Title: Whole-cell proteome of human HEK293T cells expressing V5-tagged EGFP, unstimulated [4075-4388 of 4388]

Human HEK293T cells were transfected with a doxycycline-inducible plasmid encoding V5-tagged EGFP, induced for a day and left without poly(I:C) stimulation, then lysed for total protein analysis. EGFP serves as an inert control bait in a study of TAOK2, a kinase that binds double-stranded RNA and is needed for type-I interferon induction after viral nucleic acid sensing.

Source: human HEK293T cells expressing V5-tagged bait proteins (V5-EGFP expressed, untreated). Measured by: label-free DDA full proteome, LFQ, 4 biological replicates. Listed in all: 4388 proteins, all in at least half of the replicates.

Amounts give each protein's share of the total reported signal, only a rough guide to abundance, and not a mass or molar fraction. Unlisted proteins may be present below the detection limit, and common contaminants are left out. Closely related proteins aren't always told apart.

4075. Protein Mis18-alpha (MIS18A); 5.2 ppm
4076. OTU domain-containing protein 5 (OTUD5); 5.2 ppm
4077. Succinate dehydrogenase cytochrome b560 subunit, mitochondrial (SDHC); 5.2 ppm
4078. E3 SUMO-protein ligase CBX4 (CBX4); 5.2 ppm
4079. AP2-associated protein kinase 1 (AAK1); 5.2 ppm
4080. Probable helicase with zinc finger domain (HELZ); 5.1 ppm
4081. Serine-protein kinase ATM (ATM); 5.1 ppm
4082. E3 ubiquitin-protein ligase UBR2 (UBR2); 5.1 ppm
4083. Proton-transporting V-type ATPase complex assembly regulator TMEM9 (TMEM9); 5.1 ppm
4084. Sortilin (SORT1); 5.1 ppm
4085. Heparan sulfate 2-O-sulfotransferase 1 (HS2ST1); 5.1 ppm
4086. Tyrosine-protein kinase ABL2 (ABL2); 5.1 ppm
4087. Coiled-coil domain-containing protein 93 (CCDC93); 5.1 ppm
4088. Presenilin-1 (PSEN1); 5 ppm
4089. Monoacylglycerol lipase ABHD6 (ABHD6); 5 ppm
4090. Band 4.1-like protein 5 (EPB41L5); 5 ppm
4091. UPF0711 protein C18orf21 (C18orf21); 5 ppm
4092. Protein O-glucosyltransferase 1 (POGLUT1); 5 ppm
4093. Cell division cycle-associated protein 2 (CDCA2); 5 ppm
4094. Transcriptional enhancer factor TEF-1 (TEAD1); 5 ppm
4095. Mitogen-activated protein kinase kinase kinase 20 (MAP3K20); 4.9 ppm
4096. Trafficking protein particle complex subunit 12 (TRAPPC12); 4.9 ppm
4097. General transcription factor IIH subunit 4 (GTF2H4); 4.9 ppm
4098. Inhibitor of nuclear factor kappa-B kinase subunit beta (IKBKB); 4.9 ppm
4099. Sterile alpha motif domain-containing protein 1 (SAMD1); 4.9 ppm
4100. SLAIN motif-containing protein 2 (SLAIN2); 4.9 ppm
4101. Legumain (LGMN); 4.9 ppm
4102. BTB/POZ domain-containing protein KCTD5 (KCTD5); 4.9 ppm
4103. Claspin (CLSPN); 4.9 ppm
4104. SHC-transforming protein 1 (SHC1); 4.8 ppm
4105. Golgin subfamily A member 7 (GOLGA7); 4.8 ppm
4106. Large ribosomal subunit protein mL54 (MRPL54); 4.8 ppm
4107. Zinc finger protein 703 (ZNF703); 4.8 ppm
4108. Microspherule protein 1 (MCRS1); 4.8 ppm
4109. Hepatoma-derived growth factor-related protein 3 (HDGFL3); 4.8 ppm
4110. Cdc42 effector protein 1 (CDC42EP1); 4.8 ppm
4111. Calcium-transporting ATPase type 2C member 1 (ATP2C1); 4.8 ppm
4112. TBC1 domain family member 5 (TBC1D5); 4.7 ppm
4113. H(+)/Cl(-) exchange transporter 3 (CLCN3); 4.7 ppm
4114. Centrosomal protein 43 (CEP43); 4.7 ppm
4115. Erythroid differentiation-related factor 1 (EDRF1); 4.7 ppm
4116. WD repeat-containing protein 70 (WDR70); 4.7 ppm
4117. tRNA (adenine(58)-N(1))-methyltransferase, mitochondrial (TRMT61B); 4.7 ppm
4118. Conserved oligomeric Golgi complex subunit 8 (COG8); 4.7 ppm
4119. Occludin (OCLN); 4.6 ppm
4120. NFATC2-interacting protein (NFATC2IP); 4.6 ppm
4121. Terminal nucleotidyltransferase 4B (TENT4B); 4.6 ppm
4122. ADP-ribosylation factor-binding protein GGA3 (GGA3); 4.6 ppm
4123. Cytochrome c oxidase assembly protein COX20, mitochondrial (COX20); 4.6 ppm
4124. Protein numb homolog (NUMB); 4.6 ppm
4125. Choline dehydrogenase, mitochondrial (CHDH); 4.6 ppm
4126. Protein farnesyltransferase subunit beta (FNTB); 4.6 ppm
4127. E3 ubiquitin-protein ligase TRIM65 (TRIM65); 4.6 ppm
4128. Histone-lysine N-methyltransferase 2C (KMT2C); 4.5 ppm
4129. Transcription factor Sp1 (SP1); 4.5 ppm
4130. Trafficking protein particle complex subunit 2B (TRAPPC2B/TRAPPC2); 4.5 ppm
4131. Xylulose kinase (XYLB); 4.5 ppm
4132. Gamma-tubulin complex component 3 (TUBGCP3); 4.5 ppm
4133. Ubiquitin-associated domain-containing protein 1 (UBAC1); 4.5 ppm
4134. Protein Smaug homolog 2 (SAMD4B); 4.4 ppm
4135. GPI ethanolamine phosphate transferase 2, catalytic subunit (PIGG); 4.4 ppm
4136. Secernin-3 (SCRN3); 4.4 ppm
4137. Armadillo-like helical domain-containing protein 3 (ARMH3); 4.4 ppm
4138. Follistatin-related protein 1 (FSTL1); 4.4 ppm
4139. 1-acyl-sn-glycerol-3-phosphate acyltransferase delta (AGPAT4); 4.4 ppm
4140. Peroxisomal membrane protein 2 (PXMP2); 4.4 ppm
4141. Nuclear factor NF-kappa-B p100 subunit (NFKB2); 4.4 ppm
4142. Probable ATP-dependent RNA helicase DHX34 (DHX34); 4.4 ppm
4143. MAP3K12-binding inhibitory protein 1 (MBIP); 4.4 ppm
4144. Endoplasmic reticulum mannosyl-oligosaccharide 1,2-alpha-mannosidase (MAN1B1); 4.4 ppm
4145. Pre-mRNA-splicing factor CWC25 homolog (CWC25); 4.3 ppm
4146. DNA polymerase epsilon subunit 2 (POLE2); 4.3 ppm
4147. Acetoacetyl-CoA synthetase (AACS); 4.3 ppm
4148. Retinoic acid receptor RXR-beta (RXRB); 4.3 ppm
4149. Chondroitin sulfate synthase 2 (CHPF); 4.3 ppm
4150. FAD-linked sulfhydryl oxidase ALR (GFER); 4.3 ppm
4151. Triple functional domain protein (TRIO); 4.3 ppm
4152. EGF domain-specific O-linked N-acetylglucosamine transferase (EOGT); 4.3 ppm
4153. Integrator complex assembly factor BRAT1 (BRAT1); 4.3 ppm
4154. Acid ceramidase (ASAH1); 4.3 ppm
4155. Copper chaperone for superoxide dismutase (CCS); 4.3 ppm
4156. Pseudouridylate synthase RPUSD4, mitochondrial (RPUSD4); 4.3 ppm
4157. Charged multivesicular body protein 1b (CHMP1B); 4.2 ppm
4158. DNA helicase MCM8 (MCM8); 4.2 ppm
4159. DNA polymerase subunit gamma-2 (POLG2); 4.2 ppm
4160. Cell division cycle 7-related protein kinase (CDC7); 4.2 ppm
4161. Mevalonate kinase (MVK); 4.2 ppm
4162. Coiled-coil domain-containing protein 134 (CCDC134); 4.2 ppm
4163. NLR family member X1 (NLRX1); 4.2 ppm
4164. Ribonucleoprotein PTB-binding 2 (RAVER2); 4.1 ppm
4165. RAB7A-interacting MON1-CCZ1 complex subunit 1 (RIMOC1); 4.1 ppm
4166. IQ motif and SEC7 domain-containing protein 1 (IQSEC1); 4.1 ppm
4167. Retinol-binding protein 1 (RBP1); 4.1 ppm
4168. Centrosomal protein of 85 kDa (CEP85); 4.1 ppm
4169. Sarcoplasmic/endoplasmic reticulum calcium ATPase regulator ARLN (ARLN); 4.1 ppm
4170. Activating signal cointegrator 1 (TRIP4); 4 ppm
4171. Deoxycytidylate deaminase (DCTD); 4 ppm
4172. CCR4-NOT transcription complex subunit 4 (CNOT4); 4 ppm
4173. Cytoplasmic tRNA 2-thiolation protein 2 (CTU2); 4 ppm
4174. Mitochondrial Rho GTPase 1 (RHOT1); 4 ppm
4175. Transcription initiation factor TFIID subunit 12 (TAF12); 4 ppm
4176. Transcription initiation factor TFIID subunit 2 (TAF2); 4 ppm
4177. Endoribonuclease YbeY (YBEY); 4 ppm
4178. NF-kappa-B essential modulator (IKBKG); 4 ppm
4179. Metal transporter CNNM4 (CNNM4); 4 ppm
4180. Striatin-interacting protein 1 (STRIP1); 4 ppm
4181. Breast cancer type 1 susceptibility protein (BRCA1); 4 ppm
4182. Phosphorylase b kinase gamma catalytic chain, liver/testis isoform (PHKG2); 3.9 ppm
4183. Acyl-CoA-binding domain-containing protein 5 (ACBD5); 3.9 ppm
4184. Uracil-DNA glycosylase (UNG); 3.9 ppm
4185. Splicing factor Cactin (CACTIN); 3.9 ppm
4186. Kelch-like protein 11 (KLHL11); 3.9 ppm
4187. Mitochondrial 2-oxodicarboxylate carrier (SLC25A21); 3.9 ppm
4188. Zinc finger protein 579 (ZNF579); 3.9 ppm
4189. Guanidinoacetate N-methyltransferase (GAMT); 3.8 ppm
4190. Mitochondrial tRNA-specific 2-thiouridylase 1 (TRMU); 3.8 ppm
4191. Uncharacterized protein C9orf40 (C9orf40); 3.8 ppm
4192. Very long chain fatty acid elongase 1 (ELOVL1); 3.8 ppm
4193. Aprataxin (APTX); 3.8 ppm
4194. Homeobox protein SIX1 (SIX1/SIX2); 3.8 ppm
4195. Autophagy protein 5 (ATG5); 3.8 ppm
4196. Mitochondrial adenyl nucleotide antiporter SLC25A25 (SLC25A25); 3.8 ppm
4197. Dynactin subunit 6 (DCTN6); 3.8 ppm
4198. Ubiquitin-conjugating enzyme E2 J1 (UBE2J1); 3.8 ppm
4199. Calmodulin-regulated spectrin-associated protein 1 (CAMSAP1); 3.7 ppm
4200. Histone acetyltransferase KAT6A (KAT6A); 3.7 ppm
4201. Mitochondrial potassium channel ATP-binding subunit (ABCB8); 3.7 ppm
4202. WD repeat-containing protein 41 (WDR41); 3.7 ppm
4203. Protein KTI12 homolog (KTI12); 3.7 ppm
4204. PRKR-interacting protein 1 (PRKRIP1); 3.6 ppm
4205. DnaJ homolog subfamily C member 1 (DNAJC1); 3.6 ppm
4206. ADP-ribosylation factor-like protein 6 (ARL6); 3.6 ppm
4207. Laminin subunit beta-1 (LAMB1); 3.6 ppm
4208. Inhibitor of growth protein 5 (ING5); 3.6 ppm
4209. Laminin subunit gamma-1 (LAMC1); 3.5 ppm
4210. T-complex protein 11-like protein 1 (TCP11L1); 3.5 ppm
4211. Mitochondrial tRNA methylthiotransferase CDK5RAP1 (CDK5RAP1); 3.5 ppm
4212. Abl interactor 2 (ABI2); 3.5 ppm
4213. Elongator complex protein 6 (ELP6); 3.5 ppm
4214. ER membrane protein complex subunit 9 (EMC9); 3.5 ppm
4215. Histone deacetylase 3 (HDAC3); 3.5 ppm
4216. Transmembrane protein 161A (TMEM161A); 3.5 ppm
4217. BCL2/adenovirus E1B 19 kDa protein-interacting protein 2 (BNIP2); 3.5 ppm
4218. Nucleoside diphosphate kinase homolog 7 (NME7); 3.4 ppm
4219. Nuclear exosome regulator NRDE2 (NRDE2); 3.4 ppm
4220. 18S rRNA aminocarboxypropyltransferase (TSR3); 3.4 ppm
4221. Large ribosomal subunit protein mL52 (MRPL52); 3.4 ppm
4222. Transcription factor SPT20 homolog (SUPT20H); 3.4 ppm
4223. Kelch domain-containing protein 4 (KLHDC4); 3.4 ppm
4224. Methionine synthase reductase (MTRR); 3.4 ppm
4225. CAP-Gly domain-containing linker protein 1 (CLIP1); 3.4 ppm
4226. Beta-1,3-galactosyltransferase 6 (B3GALT6); 3.4 ppm
4227. Transcription initiation factor TFIID subunit 1 (TAF1); 3.4 ppm
4228. Protoporphyrinogen oxidase (PPOX); 3.4 ppm
4229. Obscurin-like protein 1 (OBSL1); 3.4 ppm
4230. DNA fragmentation factor subunit beta (DFFB); 3.4 ppm
4231. Biogenesis of lysosome-related organelles complex 1 subunit 1 (BLOC1S1); 3.4 ppm
4232. Transcription factor 20 (TCF20); 3.3 ppm
4233. Sulfate transporter (SLC26A2); 3.3 ppm
4234. Syntaxin-16 (STX16); 3.3 ppm
4235. Calcineurin-binding protein cabin-1 (CABIN1); 3.3 ppm
4236. Centromere protein X (CENPX); 3.2 ppm
4237. Mitogen-activated protein kinase kinase kinase kinase 5 (MAP4K5); 3.2 ppm
4238. Serine beta-lactamase-like protein LACTB, mitochondrial (LACTB); 3.2 ppm
4239. DNA repair protein RAD51 homolog 3 (RAD51C); 3.2 ppm
4240. Homeobox protein Hox-D11 (HOXD11); 3.2 ppm
4241. Leukocyte receptor cluster member 8 (LENG8); 3.2 ppm
4242. Protein lin-9 homolog (LIN9); 3.2 ppm
4243. Collagen alpha-1(VI) chain (COL6A1); 3.2 ppm
4244. Tyrosine-protein phosphatase non-receptor type 2 (PTPN2); 3.2 ppm
4245. DNA dC->dU-editing enzyme APOBEC-3C (APOBEC3C); 3.2 ppm
4246. Retinoblastoma-associated protein (RB1); 3.2 ppm
4247. Short-chain dehydrogenase/reductase 3 (DHRS3); 3.2 ppm
4248. Anaphase-promoting complex subunit 13 (ANAPC13); 3.2 ppm
4249. Protein Njmu-R1 (C17orf75); 3.2 ppm
4250. Checkpoint protein HUS1 (HUS1); 3.1 ppm
4251. Vesicle transport protein USE1 (USE1); 3.1 ppm
4252. Heat shock 70 kDa protein 12A (HSPA12A); 3.1 ppm
4253. Protein TASOR 2 (TASOR2); 3.1 ppm
4254. tRNA (uracil-5-)-methyltransferase homolog A (TRMT2A); 3.1 ppm
4255. PPP2R1A-PPP2R2A-interacting phosphatase regulator 1 (PABIR1); 3.1 ppm
4256. Zinc finger X-chromosomal protein (ZFX/ZFY); 3.1 ppm
4257. Tonsoku-like protein (TONSL); 3.1 ppm
4258. Phenylalanine--tRNA ligase, mitochondrial (FARS2); 3.1 ppm
4259. Tripartite motif-containing protein 26 (TRIM26); 3.1 ppm
4260. Lysine-specific demethylase 5A (KDM5A); 3.1 ppm
4261. Kinetochore-associated protein NSL1 homolog (NSL1); 3 ppm
4262. tRNA-dihydrouridine(20) synthase [NAD(P)+]-like (DUS2); 3 ppm
4263. Cytochrome b-c1 complex subunit 6, mitochondrial (UQCRH/UQCRHL); 3 ppm
4264. Serine/threonine-protein kinase 3 (STK3); 3 ppm
4265. Large ribosomal subunit protein mL42 (MRPL42); 3 ppm
4266. Peroxisomal targeting signal 1 receptor (PEX5); 3 ppm
4267. Zinc finger CCHC domain-containing protein 17 (ZCCHC17); 2.9 ppm
4268. Diacylglycerol lipase-beta (DAGLB); 2.9 ppm
4269. Plasminogen receptor (KT) (PLGRKT); 2.9 ppm
4270. Oxysterol-binding protein-related protein 3 (OSBPL3); 2.9 ppm
4271. Kelch-like ECH-associated protein 1 (KEAP1); 2.9 ppm
4272. 52 kDa repressor of the inhibitor of the protein kinase (THAP12); 2.8 ppm
4273. Microtubule-associated protein 1A (MAP1A); 2.8 ppm
4274. Coiled-coil domain-containing protein 71 (CCDC71); 2.8 ppm
4275. Insulin-like growth factor 1 receptor (IGF1R); 2.8 ppm
4276. G protein-coupled receptor kinase 6 (GRK6); 2.8 ppm
4277. Epsin-2 (EPN2); 2.8 ppm
4278. Annexin A1 (ANXA1); 2.8 ppm
4279. Phosphatidylinositol-3,5-bisphosphate 3-phosphatase MTMR14 (MTMR14); 2.8 ppm
4280. Actin-related protein 8 (ACTR8); 2.8 ppm
4281. Ral GTPase-activating protein subunit alpha-1 (RALGAPA1); 2.8 ppm
4282. Sulfiredoxin-1 (SRXN1); 2.7 ppm
4283. Centrosomal protein of 78 kDa (CEP78); 2.7 ppm
4284. Protein kinase C and casein kinase substrate in neurons protein 3 (PACSIN3); 2.7 ppm
4285. Xyloside xylosyltransferase 1 (XXYLT1); 2.7 ppm
4286. RNA polymerase II-associated protein 1 (RPAP1); 2.7 ppm
4287. Male-enhanced antigen 1 (MEA1); 2.7 ppm
4288. 6-phosphofructo-2-kinase/fructose-2,6-bisphosphatase 2 (PFKFB2); 2.7 ppm
4289. Ran-binding protein 6 (RANBP6); 2.7 ppm
4290. Vacuolar protein sorting-associated protein 33B (VPS33B); 2.6 ppm
4291. Type 1 phosphatidylinositol 4,5-bisphosphate 4-phosphatase (PIP4P1); 2.6 ppm
4292. N-acetylgalactosamine-6-sulfatase (GALNS); 2.6 ppm
4293. WD repeat-containing protein 47 (WDR47); 2.6 ppm
4294. F-box only protein 11 (FBXO11); 2.6 ppm
4295. PDZ domain-containing protein 11 (PDZD11); 2.6 ppm
4296. F-box only protein 3 (FBXO3); 2.6 ppm
4297. E3 SUMO-protein ligase PIAS1 (PIAS1); 2.6 ppm
4298. Polyhomeotic-like protein 1 (PHC1); 2.5 ppm
4299. Serine/threonine-protein kinase 38 (STK38); 2.5 ppm
4300. DCN1-like protein 1 (DCUN1D1); 2.5 ppm
4301. Ribonucleoside-diphosphate reductase subunit M2 B (RRM2B); 2.5 ppm
4302. Limb region 1 protein homolog (LMBR1); 2.5 ppm
4303. Kelch-like protein 9 (KLHL9/KLHL13); 2.5 ppm
4304. BBSome complex member BBS7 (BBS7); 2.5 ppm
4305. Uncharacterized protein C19orf47 (C19orf47); 2.5 ppm
4306. Inverted formin-2 (INF2); 2.5 ppm
4307. Dedicator of cytokinesis protein 11 (DOCK11); 2.5 ppm
4308. Microprocessor complex subunit DGCR8 (DGCR8); 2.4 ppm
4309. HAUS augmin-like complex subunit 2 (HAUS2); 2.4 ppm
4310. Leucine-rich repeat-containing protein 20 (LRRC20); 2.4 ppm
4311. Caspase-6 (CASP6); 2.4 ppm
4312. CWF19-like protein 2 (CWF19L2); 2.4 ppm
4313. NF-kappa-B inhibitor-interacting Ras-like protein 2 (NKIRAS2); 2.4 ppm
4314. GPN-loop GTPase 3 (GPN3); 2.4 ppm
4315. Protein FAM76A (FAM76A); 2.4 ppm
4316. Tyrosyl-DNA phosphodiesterase 1 (TDP1); 2.4 ppm
4317. Mothers against decapentaplegic homolog 3 (SMAD3); 2.4 ppm
4318. Acidic fibroblast growth factor intracellular-binding protein (FIBP); 2.3 ppm
4319. Spindlin interactor and repressor of chromatin-binding protein (SPINDOC); 2.3 ppm
4320. Intersectin-2 (ITSN2); 2.3 ppm
4321. OTU domain-containing protein 7B (OTUD7B); 2.3 ppm
4322. (3R)-3-hydroxyacyl-CoA dehydrogenase (HSD17B8); 2.3 ppm
4323. Mediator of RNA polymerase II transcription subunit 12 (MED12); 2.3 ppm
4324. Rho GTPase-activating protein 19 (ARHGAP19); 2.2 ppm
4325. Mannosyl-oligosaccharide 1,2-alpha-mannosidase IA (MAN1A1); 2.2 ppm
4326. Nuclear receptor 2C2-associated protein (NR2C2AP); 2.2 ppm
4327. Deoxynucleotidyltransferase terminal-interacting protein 1 (DNTTIP1); 2.2 ppm
4328. Nuclear receptor subfamily 2 group C member 2 (NR2C2); 2.2 ppm
4329. Separin (ESPL1); 2.2 ppm
4330. Transport and Golgi organization protein 6 homolog (TANGO6); 2.2 ppm
4331. [F-actin]-monooxygenase MICAL3 (MICAL3); 2.2 ppm
4332. BCL-6 corepressor-like protein 1 (BCORL1); 2.2 ppm
4333. COMM domain-containing protein 6 (COMMD6); 2.1 ppm
4334. E3 ubiquitin-protein transferase RMND5A (RMND5A); 2.1 ppm
4335. Casein kinase I isoform gamma-2 (CSNK1G2); 2.1 ppm
4336. SLIT and NTRK-like protein 5 (SLITRK5); 2.1 ppm
4337. ADP-ribosylation factor GTPase-activating protein 3 (ARFGAP3); 2.1 ppm
4338. Copine-8 (CPNE8); 2 ppm
4339. Zinc finger MIZ domain-containing protein 2 (ZMIZ2); 2 ppm
4340. Y+L amino acid transporter 2 (SLC7A6); 2 ppm
4341. All trans-polyprenyl-diphosphate synthase PDSS2 (PDSS2); 2 ppm
4342. Serine/threonine-protein kinase 38-like (STK38L); 2 ppm
4343. Thioredoxin domain-containing protein 15 (TXNDC15); 2 ppm
4344. Membralin (TMEM259); 2 ppm
4345. [Pyruvate dehydrogenase (acetyl-transferring)] kinase isozyme 2, mitochondrial (PDK2); 2 ppm
4346. Triacylglycerol hydrolase DDHD2 (DDHD2); 1.9 ppm
4347. Dedicator of cytokinesis protein 1 (DOCK1); 1.9 ppm
4348. Adenomatous polyposis coli protein (APC); 1.9 ppm
4349. BAG family molecular chaperone regulator 4 (BAG4); 1.9 ppm
4350. Methyltransferase HEMK2 (HEMK2); 1.9 ppm
4351. Ribosomal protein S6 kinase alpha-5 (RPS6KA5); 1.9 ppm
4352. Vang-like protein 1 (VANGL1); 1.8 ppm
4353. Septin-10 (SEPTIN10); 1.8 ppm
4354. Solute carrier family 12 member 9 (SLC12A9); 1.8 ppm
4355. F-box only protein 28 (FBXO28); 1.8 ppm
4356. UPF0489 protein C5orf22 (C5orf22); 1.8 ppm
4357. Copper-transporting ATPase 2 (ATP7B); 1.7 ppm
4358. UDP-glucose 4-epimerase (GALE); 1.7 ppm
4359. Active breakpoint cluster region-related protein (ABR); 1.7 ppm
4360. Beta-glucuronidase (GUSB); 1.7 ppm
4361. Magnesium transporter MRS2 homolog, mitochondrial (MRS2); 1.7 ppm
4362. Serine/threonine-protein kinase RIO3 (RIOK3); 1.7 ppm
4363. Malonyl-CoA decarboxylase, mitochondrial (MLYCD); 1.7 ppm
4364. Transcription elongation factor, mitochondrial (TEFM); 1.7 ppm
4365. Divergent protein kinase domain 2A (DIPK2A); 1.7 ppm
4366. Origin recognition complex subunit 1 (ORC1); 1.7 ppm
4367. Tudor domain-containing protein 3 (TDRD3); 1.7 ppm
4368. Neogenin (NEO1); 1.7 ppm
4369. 40-kDa huntingtin-associated protein (F8A1); 1.6 ppm
4370. Nonsense-mediated mRNA decay factor SMG5 (SMG5); 1.6 ppm
4371. Cyclin-Y (CCNY); 1.6 ppm
4372. m7GpppN-mRNA hydrolase (DCP2); 1.6 ppm
4373. Protein EFR3 homolog A (EFR3A); 1.6 ppm
4374. WD repeat-containing protein 62 (WDR62); 1.5 ppm
4375. Sterol regulatory element-binding protein cleavage-activating protein (SCAP); 1.5 ppm
4376. Protein HTATIP2 (HTATIP2); 1.5 ppm
4377. ETS-related transcription factor Elf-2 (ELF2); 1.5 ppm
4378. SWI/SNF-related matrix-associated actin-dependent regulator of chromatin subfamily D member 3 (SMARCD3); 1.4 ppm
4379. GTP-binding protein 2 (GTPBP2); 1.4 ppm
4380. Pseudouridylate synthase PUS7L (PUS7L); 1.4 ppm
4381. Ras GTPase-activating protein 1 (RASA1); 1.4 ppm
4382. Centrosome-associated protein 350 (CEP350); 1.3 ppm
4383. InaD-like protein (PATJ); 1.3 ppm
4384. Solute carrier family 23 member 2 (SLC23A2); 1.2 ppm
4385. Dehydrogenase/reductase SDR family member 13 (DHRS13); 1.1 ppm
4386. EF-hand domain-containing protein D1 (EFHD1); 1.1 ppm
4387. Tetratricopeptide repeat protein 12 (TTC12); 0.83 ppm
4388. TATA box-binding protein-associated factor RNA polymerase I subunit A (TAF1A); 0.79 ppm